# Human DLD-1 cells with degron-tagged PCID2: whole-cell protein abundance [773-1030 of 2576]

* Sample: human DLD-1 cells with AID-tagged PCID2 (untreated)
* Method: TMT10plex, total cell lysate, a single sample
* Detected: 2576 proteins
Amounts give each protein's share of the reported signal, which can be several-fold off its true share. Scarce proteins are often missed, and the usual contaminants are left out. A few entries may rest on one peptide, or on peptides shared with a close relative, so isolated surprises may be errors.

* LGALS3BP; 0.018%
* SEPTIN11; 0.018%
* PLOD3; 0.018%
* ADD3; 0.018%
* EIF3G; 0.018%
* SEC62; 0.018%
* DBNL; 0.018%
* GNB2; 0.018%
* UBAP2L; 0.018%
* BAG6; 0.018%
* ERLIN2; 0.018%
* DYNC1LI1; 0.017%
* BLVRB; 0.017%
* PABPN1; 0.017%
* TUBB6; 0.017%
* WDR5; 0.017%
* DYNC1LI2; 0.017%
* LRRC47; 0.017%
* ZNF326; 0.017%
* NUP214; 0.017%
* COLGALT1; 0.017%
* CSNK2A1; 0.017%
* PRPS2; 0.017%
* CSTF3; 0.017%
* ZFR; 0.017%
* ILKAP; 0.017%
* MYO1D; 0.017%
* NME1; 0.017%
* RTF1; 0.017%
* NAT10; 0.017%
* FHL2; 0.016%
* MYH14; 0.016%
* FXR1; 0.016%
* TIMM13; 0.016%
* KLC1; 0.016%
* GEMIN5; 0.016%
* NDUFV1; 0.016%
* TCERG1; 0.016%
* MOV10; 0.016%
* POLR1A; 0.016%
* ARF4; 0.016%
* RBM17; 0.016%
* KDM1A; 0.016%
* SRSF11; 0.016%
* PDS5A; 0.016%
* EIF5A; 0.016%
* AP2A1; 0.016%
* GTPBP4; 0.016%
* RAB2A; 0.016%
* GRWD1; 0.016%
* ITPR3; 0.016%
* WDR43; 0.016%
* MCCC2; 0.016%
* UTP20; 0.015%
* ZYX; 0.015%
* RFC2; 0.015%
* PHF6; 0.015%
* SRSF2; 0.015%
* H1-0; 0.015%
* CTNNBL1; 0.015%
* NCAPH; 0.015%
* FAM83H; 0.015%
* SDCBP; 0.015%
* CAPZA2; 0.015%
* SAFB2; 0.015%
* RRP12; 0.015%
* LARP1; 0.015%
* ZC3H14; 0.015%
* H1-5; 0.015%
* CLIP1; 0.015%
* NCKAP1; 0.015%
* JPT2; 0.015%
* SLC35B2; 0.015%
* AP2A2; 0.015%
* ADNP; 0.015%
* NUP210; 0.015%
* SNRPD3; 0.015%
* TOR1AIP1; 0.015%
* P4HA1; 0.015%
* CUL1; 0.015%
* NOL6; 0.015%
* DNAJC9; 0.014%
* CLPX; 0.014%
* MYO18A; 0.014%
* CDC5L; 0.014%
* SEC23B; 0.014%
* EIF3J; 0.014%
* NKRF; 0.014%
* ABCF2; 0.014%
* PARP14; 0.014%
* CSNK1A1; 0.014%
* ACOX1; 0.014%
* SCRIB; 0.014%
* WFS1; 0.014%
* PPP1R12A; 0.014%
* UCHL5; 0.014%
* SHTN1; 0.014%
* RBBP4; 0.014%
* BAG3; 0.014%
* PRKAR1A; 0.014%
* NUP205; 0.014%
* HTATSF1; 0.014%
* YTHDF2; 0.014%
* SRRM1; 0.014%
* MOGS; 0.014%
* ATP5F1D; 0.014%
* EIF4E; 0.014%
* WDR12; 0.014%
* RHOG; 0.014%
* NUP98; 0.014%
* TMEM43; 0.014%
* TOP2B; 0.014%
* ADRM1; 0.014%
* RNF20; 0.014%
* RRBP1; 0.014%
* EMC1; 0.014%
* WDR3; 0.014%
* WDR82; 0.013%
* LGALS8; 0.013%
* SNRPD1; 0.013%
* RNPS1; 0.013%
* FAM120A; 0.013%
* SUMO1; 0.013%
* CFL2; 0.013%
* UTP4; 0.013%
* NMT1; 0.013%
* SNRPE; 0.013%
* NCAPG; 0.013%
* UACA; 0.013%
* POLD1; 0.013%
* PFKL; 0.013%
* RPA2; 0.013%
* ZRANB2; 0.013%
* CSTF2; 0.013%
* MRPL1; 0.013%
* YTHDC1; 0.013%
* CBFB; 0.013%
* AP1B1; 0.013%
* NUCKS1; 0.013%
* MTDH; 0.013%
* PXN; 0.013%
* PCNP; 0.013%
* NUP153; 0.013%
* EML4; 0.013%
* CD2BP2; 0.013%
* WDR77; 0.013%
* RBM3; 0.013%
* LLGL2; 0.013%
* HNRNPLL; 0.013%
* SRSF4; 0.013%
* ABCD3; 0.013%
* SART1; 0.013%
* EDC4; 0.013%
* HDAC1; 0.013%
* LEMD3; 0.012%
* LRRFIP1; 0.012%
* STAU1; 0.012%
* MRE11; 0.012%
* PCM1; 0.012%
* WDHD1; 0.012%
* SPAG9; 0.012%
* EHD4; 0.012%
* DPYSL3; 0.012%
* TP53BP1; 0.012%
* USP10; 0.012%
* UFD1; 0.012%
* MPHOSPH10; 0.012%
* DYNLL1; 0.012%
* PRKRA; 0.012%
* UTP15; 0.012%
* AFDN; 0.012%
* RRS1; 0.012%
* NEDD8; 0.012%
* NOP10; 0.012%
* TUBB3; 0.012%
* GIGYF2; 0.012%
* ARGLU1; 0.012%
* MAP4; 0.012%
* IGF2BP3; 0.012%
* SMARCE1; 0.012%
* KLC2; 0.012%
* NOL11; 0.012%
* CPSF3; 0.012%
* RFC3; 0.012%
* RBM10; 0.012%
* PPIG; 0.012%
* CHTOP; 0.012%
* ARPC1A; 0.012%
* RAB10; 0.012%
* SLK; 0.012%
* IGF2BP2; 0.012%
* CIRBP; 0.012%
* WBP11; 0.012%
* CPSF1; 0.012%
* CPSF6; 0.012%
* GIPC1; 0.012%
* THOC2; 0.012%
* LUZP1; 0.012%
* SMARCC1; 0.012%
* CAMK2D; 0.012%
* AP1G1; 0.012%
* NPLOC4; 0.012%
* RBM8A; 0.012%
* TRAM1; 0.011%
* CRYBG2; 0.011%
* PPIH; 0.011%
* GOLGA2; 0.011%
* NUP133; 0.011%
* TXLNA; 0.011%
* GOLGA3; 0.011%
* RFC5; 0.011%
* SAMM50; 0.011%
* PIN4; 0.011%
* SF3A2; 0.011%
* IST1; 0.011%
* ACTR1A; 0.011%
* PWP2; 0.011%
* EEF1E1; 0.011%
* TAX1BP1; 0.011%
* PPFIBP1; 0.011%
* CRNKL1; 0.011%
* ATP13A1; 0.011%
* PODXL; 0.011%
* DNTTIP2; 0.011%
* UTP6; 0.011%
* PQBP1; 0.011%
* EMD; 0.011%
* LIMS1; 0.011%
* OCLN; 0.011%
* CLPB; 0.011%
* KPNA4; 0.011%
* POLR1C; 0.011%
* PHF5A; 0.011%
* NUP107; 0.011%
* SRSF5; 0.011%
* FAM98B; 0.011%
* SYMPK; 0.011%
* GRN; 0.011%
* BAIAP2; 0.011%
* RIF1; 0.011%
* HSPA14; 0.011%
* NXF1; 0.011%
* BYSL; 0.011%
* LYAR; 0.011%
* MSH2; 0.011%
* IK; 0.011%
* LAMB1; 0.011%
* CRYBG1; 0.01%
* CD55; 0.01%
* GAR1; 0.01%
* NDUFS6; 0.01%
* EWSR1; 0.01%
* ATAD3A; 0.01%
* BAIAP2L1; 0.01%
* CDKN2AIP; 0.01%
* CDC42BPB; 0.01%
* THOC1; 0.01%
* CPSF2; 0.01%